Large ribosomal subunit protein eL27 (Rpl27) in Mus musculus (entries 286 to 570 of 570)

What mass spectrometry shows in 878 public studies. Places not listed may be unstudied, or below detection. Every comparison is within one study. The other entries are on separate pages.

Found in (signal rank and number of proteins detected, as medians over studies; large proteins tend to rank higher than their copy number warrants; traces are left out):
* flexor digitorum brevis muscle [#560 of 1700 (1 study)]
* circle of Willis [#900 of 4000 (1 study)]
* N9 microglia [#1100 of 6300 (1 study)]
* cortical neurons (Mus musculus with West Nile virus) [#1000 of 4800 (1 study)]
* motor cortex [#660 of 2100 (1 study)]
* left atrium [#1100 of 5300 (2 studies, 780 to 1300)]
* metaphase II oocytes [#590 of 1600 (1 study)]
* forebrain [#1000 of 4700 (2 studies, 630 to 1400)]
* brain [#1000 of 5000 (44 studies, middle half 740 to 1400)]
* intestinal dendritic cells [#350 of 580 (1 study)]
* superior mesenteric artery [#730 of 2400 (1 study)]
* prefrontal cortex [#1100 of 5600 (4 studies, 890 to 1900)]
* olfactory bulb [#1100 of 5200 (2 studies, 510 to 1700)]
* cone photoreceptors [#500 of 1100 (1 study)]
* 4-cell embryo [#680 of 2000 (3 studies, 530 to 1000)]
* lung endothelial cells [#460 of 900 (1 study)]
* suprachiasmatic nucleus [#590 of 1500 (1 study)]
* skeletal muscle endothelial cells [#440 of 810 (1 study)]
* subcutaneous adipose tissue [#1200 of 6200 (2 studies, 1100 to 1300)]
* 1-cell embryo [#600 of 1500 (1 study)]
* triceps brachii muscle [#690 of 2000 (1 study)]
* mixed forebrain culture [#890 of 3300 (1 study)]
* trachea [#560 of 1300 (1 study)]
* visceral adipose tissue [#1300 of 6300 (2 studies, 1200 to 1300)]
* hippocampal graft (Homo sapiens with Mus musculus) [#1400 of 7600 (1 study)]
* cochlea [#610 of 1500 (1 study)]
* peripheral nerve [#870 of 2900 (1 study)]
* oocytes and preimplantation embryos [#840 of 2600 (1 study)]
* cortex [#830 of 2500 (3 studies, 630 to 950)]
* B16 cells [#1200 of 5600 (1 study)]
* heart endothelial cells [#480 of 820 (1 study)]
* right atrium [#1200 of 5500 (2 studies, 860 to 1600)]
* cortical projection neurons [#640 of 1400 (1 study)]
* lens fiber cells [#830 of 2300 (1 study)]
* 2-cell embryo [#660 of 1500 (1 study)]
* cardiomyocytes [#700 of 1600 (4 studies, 600 to 2000)]
* induced regulatory T cells [#1100 of 3800 (1 study)]
* monocytic MDSCs [#770 of 1900 (1 study)]
* sperm [#1200 of 4200 (3 studies, 780 to 2500)]
* TtT/GF cells [#800 of 2000 (1 study)]
* spinal cord [#1000 of 3300 (5 studies, 390 to 1300)]
* blood plasma [#910 of 2400 (1 study)]
* mast cells [#1500 of 6600 (1 study)]
* astrocytes [#1500 of 6800 (2 studies, 1000 to 2100)]
* medial prefrontal cortex [#950 of 2400 (1 study)]
* liver endothelial cells [#1300 of 4100 (1 study)]
* hepatoma cells [#1800 of 8600 (1 study)]
* dorsal root ganglion macrophages [#870 of 1900 (1 study)]
* cortical astrocytes [#1700 of 6500 (1 study)]
* full-grown oocytes [#1000 of 2200 (1 study)]
* Th2 cells [#1800 of 7200 (2 studies, 290 to 3400)]
* gonadal white adipose tissue [#720 of 1000 (1 study)]
* hepatocellular carcinoma tumor [#760 of 1100 (1 study)]
* thalamus [#2200 of 8800 (1 study)]
* ventral tegmental area [#1300 of 3200 (1 study)]
* nucleus accumbens [#1700 of 5400 (1 study)]
* heart infarct border zone [#1300 of 2900 (1 study)]
* hypothalamus [#1500 of 3900 (9 studies, middle half 1100 to 1700)]
* urine [#1100 of 2000 (1 study)]
* cerebrospinal fluid [#1200 of 2000 (2 studies, 960 to 1400)]
* synovial fluid [#1200 of 2000 (1 study)]
* diaphragm [#2200 of 6100 (1 study)]
* ML-1 cells [#2600 of 7000 (1 study)]
* lung fibroblasts [#3200 of 7100 (1 study)]

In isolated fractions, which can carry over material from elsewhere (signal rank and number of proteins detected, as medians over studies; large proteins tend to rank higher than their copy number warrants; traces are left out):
* mesothelial cells, membranes [#33 of 6000 (1 study)]
* pluripotent stem cells, chromatin [#38 of 5600 (1 study)]
* Engelbreth-Holm-Swarm sarcoma, extracellular matrix [#25 of 1600 (1 study)]
* stem cells, chromatin [#46 of 4300 (1 study)]
* neocortex, polysomes [#36 of 2000 (1 study)]
* small intestinal epithelial cells, membranes [#67 of 6400 (1 study)]
* hepatic stellate cells, membranes [#58 of 3900 (1 study)]
* MC3T3-E1 cells, matrix vesicles [#38 of 1600 (1 study)]
* embryonic stem cells, acid-extracted histones [#33 of 1200 (1 study)]
* neocortex, 80S ribosomes [#52 of 2200 (1 study)]
* brain microvessels, microvascular fragments [#110 of 9100 (1 study)]
* small intestinal epithelial cells, cytosol [#81 of 4900 (1 study)]
* Neuro-2a cells, soluble fraction [#43 of 1300 (1 study)]
* C2C12 cells, nucleus [#93 of 5800 (1 study)]
* GT1-7 cells, light organelle pellet [#73 of 3500 (1 study)]
* B16-F10 cells, protein aggregates [#50 of 1400 (1 study)]
* cortical neuron soma, soma [#110 of 5800 (1 study)]
* mesothelial cells, cytosol [#110 of 4200 (1 study)]
* bone marrow, cytoplasm [#150 of 7300 (1 study)]
* Matrigel, extracellular matrix [#38 of 460 (1 study)]
* frontal cortex, synaptosomes [#99 of 3000 (1 study)]
* forebrain, ribosome-enriched fraction [#39 of 400 (1 study)]
* hepatic stellate cells, cytosol [#110 of 3100 (1 study)]
* embryonic stem cells, chromatin [#120 of 3400 (6 studies, 12 to 380)]
* C2C12 cells, cytoplasm [#180 of 6900 (1 study)]
* embryonic tissues, ribosomes [#51 of 570 (1 study)]
* pancreas, extracellular matrix-enriched fraction [#75 of 1200 (1 study)]
* cancer-associated fibroblasts, culture medium [#130 of 3400 (1 study)]
* embryonic stem cells, cytosol [#120 of 3300 (1 study)]
* embryonic stem cells, mitotic chromosomes [#120 of 3100 (1 study)]
* embryonic stem cells, nuclear extract [#130 of 3200 (2 studies, 91 to 170)]
* kidney, ribosomes [#44 of 310 (1 study)]
* GT1-7 cells, mitochondria [#150 of 3400 (1 study)]
* iKras PDAC cells, RNA-bound proteins (OOPS interface) [#120 of 2200 (1 study)]
* brain, extracellular vesicles [#130 of 2300 (2 studies)]
* liver, nuclear extract [#220 of 6500 (1 study)]
* embryonic stem cells, ribosome-associated proteins [#76 of 730 (1 study)]
* J774 macrophages, light membranes [#160 of 3100 (1 study)]
* RAW264.7 cells, exosomes [#81 of 790 (1 study)]
* pachytene/diplotene/diakinesis spermatocytes, chromatin [#140 of 2000 (1 study)]
* brown adipocytes, mitochondria [#180 of 3200 (1 study)]
* embryonic stem cells, ribosome pellet [#87 of 730 (1 study)]
* dental epithelium, nucleus [#150 of 2000 (1 study)]
* cortical neurons, membranes [#150 of 1900 (1 study)]
* liver, nucleus [#190 of 2800 (1 study)]
* embryonic fibroblasts, chromatin gradient fraction 3 [#120 of 990 (1 study)]
* embryonic fibroblasts, chromatin gradient fraction 4 [#180 of 1900 (1 study)]
* bone marrow neutrophils, neutrophil extracellular traps [#280 of 4600 (1 study)]
* embryonic stem cells, nucleus [#270 of 4200 (3 studies, 29 to 400)]
* RAW264.7 cells, extracellular vesicles [#130 of 930 (1 study)]
* inferior colliculus, synaptosome-enriched P2 fraction [#300 of 4700 (1 study)]
* bone marrow, membranes [#410 of 8500 (1 study)]
* tail tendon, high salt/SDS extract [#150 of 1100 (1 study)]
* E0771 LM2 cells, plasma membrane [#280 of 3300 (1 study)]
* heart left ventricle, soluble fraction [#300 of 3800 (1 study)]
* brain, pericentric heterochromatin [#260 of 2800 (1 study)]
* cerebral cortex, cytosol [#440 of 8200 (1 study)]
* brain, nucleus [#270 of 3100 (1 study)]
* testis, 80S ribosomes [#190 of 1400 (1 study)]
* liver, membranes [#300 of 3500 (1 study)]
* retina photoreceptor segments, photoreceptor segments [#280 of 3000 (1 study)]
* liver, pericentric heterochromatin [#240 of 2100 (1 study)]
* macrophages, ribosomes [#190 of 1400 (1 study)]
* splenic dendritic cells, intracellular compartment [#200 of 1500 (1 study)]
* MIN6 cells, extracellular vesicles [#170 of 1100 (1 study)]
* placenta, extracellular vesicles [#190 of 1200 (1 study)]
* liver, cytoplasm [#440 of 6600 (1 study)]
* brain endothelial cells, culture medium [#250 of 2000 (1 study)]
* Neuro-2a cells, insoluble fraction [#160 of 800 (1 study)]
* early differentiated embryonic stem cells, chromatin [#360 of 4200 (1 study)]
* retina outer nuclear layer, outer nuclear layer [#320 of 3200 (1 study)]
* kidney, nuclear extract [#480 of 7200 (1 study)]
* tail tendon, soluble fraction [#280 of 2600 (1 study)]
* C2C12 myotubes, culture medium [#200 of 1200 (1 study)]
* adipocytes, extracellular vesicles [#240 of 1800 (1 study)]
* embryonic fibroblasts, chromatin gradient fraction 5 [#140 of 570 (1 study)]
* pancreatic ductal adenocarcinoma cells, integrin adhesion complexes [#130 of 420 (1 study)]
* epiblast stem cells, chromatin [#390 of 4000 (1 study)]
* primary hepatocytes, culture medium [#330 of 2900 (1 study)]
* intestinal organoids, mitochondria [#320 of 2700 (1 study)]
* retina, membranes [#420 of 4200 (1 study)]
* prostate dorsolateral lobe, extracellular matrix [#230 of 1200 (1 study)]
* liver, mitochondria [#310 of 2200 (5 studies, 120 to 650)]
* lung, nuclear extract [#590 of 7400 (1 study)]
* skeletal muscle, insoluble fraction [#290 of 1800 (1 study)]
* heart, membranes [#360 of 2700 (1 study)]
* heart, decellularized extracellular matrix [#360 of 2600 (1 study)]
* hippocampus, cytosol [#620 of 7800 (1 study)]
* RAW264.7 osteoclast-like cells, extracellular vesicles [#180 of 610 (1 study)]
* T-cell blasts, T-cell immunological synaptosomes [#460 of 3300 (1 study)]
* cytotoxic T cells, extracellular vesicles [#320 of 1500 (1 study)]
* embryonic fibroblasts, membranes [#500 of 3700 (1 study)]
* hippocampus, soluble fraction [#320 of 1500 (1 study)]
* MH-S cells, extracellular vesicles [#550 of 4300 (1 study)]
* embryonic fibroblasts, chromatin gradient fraction 2 [#370 of 1900 (1 study)]
* splenic dendritic cells, plasma membrane [#320 of 1400 (1 study)]
* spinal cord, insoluble fraction [#530 of 3800 (1 study)]
* skeletal muscle, soluble fraction [#480 of 3100 (1 study)]
* iKras PDAC cells, OOPS organic phase [#450 of 2600 (1 study)]
* hepatocytes, culture medium [#330 of 1400 (1 study)]
* primary hepatocytes, insoluble fraction [#440 of 2200 (1 study)]
* 4T1 cells, extracellular vesicles [#320 of 1100 (1 study)]
* bone marrow neutrophils, neutrophil extracellular traps (Mus musculus with SFTS virus) [#620 of 4200 (1 study)]
* forebrain excitatory neurons, nucleus [#450 of 2100 (1 study)]
* SCLC cells, extracellular vesicles [#460 of 2300 (1 study)]
* heart, mitochondria [#410 of 1700 (1 study)]
* cultured cancer cell lines, extracellular vesicles [#380 of 1400 (1 study)]
* pancreas, soluble fraction [#660 of 4000 (1 study)]
* MC38 cells, culture medium [#450 of 1800 (1 study)]
* cortical cultures, culture medium [#540 of 2500 (1 study)]
* dermal microvascular endothelial cells, extracellular vesicles [#630 of 3300 (1 study)]
* B16-F10 cells, extracellular vesicles [#440 of 1500 (1 study)]
* hippocampus, synaptosomes [#640 of 3100 (3 studies, 420 to 940)]
* cerebral cortex, synaptosomes [#1000 of 8100 (1 study)]
* T-cell blasts, exosomes [#690 of 3100 (1 study)]
* liver, post-nuclear supernatant [#760 of 3800 (1 study)]
* cortical cultures, culture medium (Mus musculus with Human alphaherpesvirus 1) [#640 of 2600 (1 study)]
* 9091 pancreatic cancer cells, culture medium [#680 of 2700 (1 study)]
* lung, extracellular vesicles [#680 of 2600 (1 study)]
* astrocytes, culture medium [#800 of 3400 (1 study)]
* kidney, extracted fraction [#670 of 2300 (1 study)]
* hippocampus, P2 membrane fraction [#760 of 2900 (1 study)]
* brown adipose tissue, mitochondria [#990 of 4300 (1 study)]
* gonadal white adipocytes, culture medium [#1400 of 6900 (1 study)]
* brain endothelial cells, extracellular vesicles [#1400 of 4900 (1 study)]
* cerebral cortex, synaptoneurosomes [#2300 of 8600 (1 study)]
* striatum, synaptosomes [#2300 of 7800 (1 study)]

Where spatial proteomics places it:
* ribosome [kidney, liver, tibialis anterior muscle]

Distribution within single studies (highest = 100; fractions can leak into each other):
* blastocyst 100, morula 60, germinal vesicle oocytes 17, 8-cell embryo 16, down to 2-cell embryo 8
* left ventricle 100, right ventricle 86, left atrium 52, right atrium 42
* liver 100, kidney 73, brain 44
* thymus 100, spleen 46, lung 23, kidney 14
* blastocyst 100, morula 61, 8-cell embryo 35, MII oocytes 24, down to late 2-cell embryo 15
* liver 100, kidney 55, brain 37
* bone marrow 100, spleen 80, liver 63, small intestine 53, down to subcutaneous white adipose tissue 14
* paw skin 100, dorsal root ganglion 67, dorsal spinal cord 18, sciatic nerve 13
* fractions of 4T1 cells: 2800 g pellet 100, small extracellular vesicles 51, large extracellular vesicles 43, blebbisomes 11, down to motile vesicles 1

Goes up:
* 8-cell embryo vs 4-cell embryo — mouse oocytes and preimplantation embryos — 2.1x (n=3)
* high-fat diet vs regular chow diet, 6 months — aorta of Ldlr-deficient mice — 1.6x (n=4)
* LPS + IL-4 stimulation vs naive — primary B cells from mouse lymph nodes, activated in culture — 2.2x (n=3)
* activated vs naive — primary B cells from mouse lymph nodes — 3x (n=3)
* LPS and IL-4 (24 h) vs naive — CD19+ B cells sorted from lymph nodes of adult C57BL/6 mice — 3.3x (n=3)
* TLR9 ligand added vs none, in Rock1 knockout B cells stimulated with anti-IgM and anti-CD40 — splenic CD23+ B cells from mice, purified and stimulated in vitro — 1.4x (n=4)
* anti-CD40 (40 h) vs naive — B cells purified from lymph nodes of adult C57BL/6 mice — 1.9x (n=3)
* anti-CD40 + IL-4 (40 h) vs naive — B cells purified from lymph nodes of adult C57BL/6 mice — 1.8x (n=3)
* anti-IgM (40 h) vs naive — B cells purified from lymph nodes of adult C57BL/6 mice — 3.2x (n=3)
* anti-IgM + anti-CD40 (40 h) vs naive — B cells purified from lymph nodes of adult C57BL/6 mice — 3.2x (n=3); this study has 2 more such comparisons
* blastocyst vs full-grown oocyte — blastocysts from C57BL/6J female x PWK/PhJ male mice, cultured in vitro from 8-cell embryos vs full-grown oocytes of C57BL/6J female mice — 5.5x (n=2)
* mTOR inhibitor (2 days) vs normal E4.5 — single pre-implantation mouse embryos — 1.8x (n=5)
* PGN4.9 nanoadjuvant vs no nanoadjuvant, in IL-4-polarised macrophages — bone marrow-derived macrophages from C57BL/6 mice differentiated in culture with M-CSF — 1.8x (n=3)
* Candida albicans infection (5 days) vs PBS injection — flow-sorted bone marrow neutrophils of adult mice — 2.1x (n=3)
* repetitive mild closed head injury with vehicle vs naive uninjured — brain of adult male C57BL/6 mice — 2.3x (n=4)
* CD3/CD28 stimulation for 48 h vs not stimulated, Foxk1 knockout — CD8+ T cells from wild-type mice — 1.6x (n=4)
* Pex2 knockout vs control — cerebral cortex of 10-day-old mice — 1.7x (n=5)
* neonatal vs normal-hearing adult — cochleae of male BALB/c mice vs cochleae of adult male BALB/c mice — 1.9x (n=3)
* DSS colitis day 38 vs healthy — decellularized extracellular matrix of colon from mice — 3.1x (n=5)
* DSS colitis day 80 vs healthy — decellularized extracellular matrix of colon from mice — 4.4x (n=5)
* lysolecithin lesion at 7 dpi vs no injection — corpus callosum of mice — 6.2x (n=4)
* lysolecithin lesion at 14 dpi vs no injection — corpus callosum of mice — 2.8x (n=5)
* 4 weeks high-fat diet then 4 weeks chow vs 8 weeks regular chow — epididymal visceral white adipose tissue of mice — 2.2x (n=5)
* medium from Atg7 knockout adipocytes vs medium from wild type adipocytes, both on high-fat diet — medium conditioned for 24 h by gonadal white adipose tissue adipocytes from high-fat-diet-fed mice — 1.8x (n=4)
* wild-type Citrobacter rodentium infection vs uninfected — intestinal epithelial cells isolated from the colon of mice — 1.3x (n=2)
* Fbxl4 knockout vs wild type — liver of 1-year-old mice — 1.8x (n=3)
* HCC recurrence vs no recurrence — distant normal liver tissue of mice with hepatocellular carcinoma — 2.1x (n=7)
* IL-4 vs untreated — cultured primary mouse mast cells — 2x (n=4)
* IgE and IL-4 vs untreated — cultured primary mouse mast cells — 2.3x (n=4)
* IgE and IL-33 vs untreated — cultured primary mouse mast cells — 1.9x (n=4)
* IL-4 and IL-33 vs untreated — cultured primary mouse mast cells — 2.2x (n=4)
* IgE, IL-4 and IL-33 vs untreated — cultured primary mouse mast cells — 2.8x (n=4)
* APP NL-G-F knock-in vs wild type, 12 months old — CD11b-positive microglia isolated from cerebrum of mice — 1.8x (n=3)
* morula vs 8-cell embryo — mouse oocytes and pre-implantation embryos, zona pellucida removed — 3.6x (n=2)
* morula vs 8-cell embryo — mouse oocytes and preimplantation embryos — 1.7x (n=3)
* 24 h activation with anti-CD3/CD28 vs resting, young mice — naive CD4+ T cells purified from spleens of mice — 2.2x (n=3)
* cycloheximide vs control — mouse NIH/3T3 fibroblasts — 1.6x (n=4)
* Pkp2 conditional knockout vs control — right ventricle of mice — 1.4x (n=5)
* activated (CD11a-positive) vs control (CD11a-negative) CD4+ T cells, in P2rx7 knockout mice — flow-sorted splenic CD4+ T cells from Plasmodium chabaudi-infected mice at day 6 of infection — 1.5x (n=3)

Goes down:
* trametinib plus nintedanib (3 days) vs untreated — secreted proteins in concentrated culture supernatant of mouse 9091 pancreatic cancer cells — 1.8x (n=3)
* trametinib plus nintedanib (7 days) vs untreated — secreted proteins in concentrated culture supernatant of mouse 9091 pancreatic cancer cells — 2x (n=3)
* methyl beta-cyclodextrin (6 h) vs vehicle — membrane fraction of bone marrow cells from INR leukemic mice cultured ex vivo — 2.2x (n=3)
* M1 polarisation vs M0, wild-type macrophages — conditioned medium (secretome) of cultured wild-type mouse bone marrow-derived macrophages — 1.6x (n=4)
* M1 polarisation vs M0, c-Rel knockout macrophages — conditioned medium (secretome) of cultured c-Rel knockout mouse bone marrow-derived macrophages — 1.5x (n=4)
* 4 weeks vs 1 week of age — brain of C57BL/6J mice — 1.6x (n=9)
* ZNG1 mutant vs wild type, both with Beng50 — cultured mouse cells with mutant ZNG1 vs cultured mouse cells with wild-type ZNG1 — 1.8x (n=4)
* 2i + LIF medium vs serum + LIF medium — chromatin purified by SPACE from 46C mouse embryonic stem cells — 1.5x (n=2)
* hypoxia (10% O2) 48 h vs normoxia — mouse HL-1 cardiomyocyte cells — 1.5x (n=3)
* day 4 neutrophils vs day 0 progenitors, control cells — neutrophils differentiated from mouse Hoxb8 cells for 4 days vs mouse Hoxb8 cell-derived progenitors, before differentiation — 3x (n=3)
* postnatal day 30 vs postnatal day 1, wild type — whole lenses of postnatal day 30 C57BL/6J mice vs whole lenses of postnatal day 1 C57BL/6J mice — 1.5x (n=3)
* hepatocyte-specific Atg7 knockout vs control — cytoplasmic fraction of livers from 3-month-old C57BL/6 mice — 1.6x
* high-fat diet vs normal chow diet — liver of mice — 1.6x (n=8)
* day 21 vs day 7 of osteogenic differentiation — matrix vesicles isolated from extracellular matrix of MC3T3-E1 mouse osteoblast cultures — 4.6x (n=3)
* lean-mouse adipocyte EVs (ultracentrifugation) vs vehicle — SILAC heavy-labelled mouse MIN6 insulinoma cells — 1.6x (n=4)
* obese-mouse adipocyte EVs (ultracentrifugation) vs vehicle — SILAC heavy-labelled mouse MIN6 insulinoma cells — 1.8x (n=4)
* E15.5 vs E14 — neocortex lysate of CD-1 mice — 2.1x (n=3)
* LPS vs untreated, in ROSA control knockout cells — RAW264.7-Dox-Cas9 mouse macrophage cells with Cas9 induced by doxycycline — 1.6x (n=3)
* Maea conditional knockout (Vav1-Cre) vs wild type — sorted blood reticulocytes of mice — 1.4x (n=2)
* p300/CBP double knockout (day 5) vs wild type — tibialis anterior skeletal muscle of adult mice — 1.3x (n=3)

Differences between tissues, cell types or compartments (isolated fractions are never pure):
* MoVes vs small EVs — extracellular vesicles from mouse 4T1 breast cancer cells — 51x lower (n=3)
* MoVes vs large EVs — extracellular vesicles from mouse 4T1 breast cancer cells — 57x lower (n=3)
* brain capillary fraction vs whole brain lysate — Mus musculus — 2x higher (n=4)
* isolated brain endothelial cells vs full brain tissue — Mus musculus — 1.7x higher (n=4)
* cerebellum vs hippocampus, males — Mus musculus synaptic membranes — 1.5x higher (n=4)
* GFP-positive interneurons vs GFP-negative cells, both sham — Mus musculus — 2.1x higher (n=6)
* dorsal spinal cord vs dorsal root ganglia — Mus musculus — 3.6x lower (n=6)
* crypt region (Paneth cell-enriched) vs villi — laser-capture microdissected regions of mouse small intestine — 2.4x higher (n=3)
* kidney vs brain — Mus musculus — 1.7x higher (n=2)
* kidney vs brain — Mus musculus — 1.4x higher (n=2)
* kidney vs liver, ZT4 — Mus musculus nuclear extract — 1.9x lower (n=3)
* kidney vs liver, ZT7 — Mus musculus nuclear extract — 3.6x lower (n=3)
* left atrium vs left ventricle — heart tissue of mice — 1.9x lower (n=3)
* liver vs kidney — Mus musculus — 1.3x higher (n=4)
* liver vs brain — Mus musculus — 2.3x higher (n=2)
* liver vs brain — Mus musculus — 2.6x higher (n=2)
* lung vs liver — Mus musculus membranes — 2.2x lower (n=3)
* lung vs liver, ZT7 — Mus musculus nuclear extract — 8.2x lower (n=3)
* nucleus vs cytosol — mouse neural stem cells — 1.5x lower (n=4)
* sorted mast cells vs total peritoneal exudate cells — Mus musculus — 2.6x lower (n=6)
* preCFU-E vs preMegE, both wild type — Mus musculus — 1.8x higher (n=3)
* right atrium vs right ventricle — heart tissue of mice — 1.9x lower (n=3)
* TIS vs parental cell lysate — Mus musculus T-cell blasts — 1.9x lower (n=3)
* exosomes vs parental cell lysate — Mus musculus T-cell blasts — 2.6x lower (n=3)
* thymus vs spleen — Mus musculus — 1.9x higher (n=3)